**PHOSPHO2, Pyridoxal phosphate phosphatase PHOSPHO2, Homo sapiens**

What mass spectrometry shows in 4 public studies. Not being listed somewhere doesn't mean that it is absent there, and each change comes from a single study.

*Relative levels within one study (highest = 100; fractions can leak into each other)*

- TALL-104 cells 100, A3 cells 88, PF-382 cells 64, Jurkat cells 64, down to CCRF-HSB-2 cells 14

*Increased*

- large cell neuroendocrine carcinoma vs adenocarcinoma [early-stage non-small cell lung cancer tumours]: 1.6× (n=10)

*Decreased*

- 10 mM FAC with copper vs untreated [human Huh7 hepatoma cells]: 1.5× (n=4)
- compound T (48 h) vs DMSO [human LNCaP cells]: 1.5× (n=3)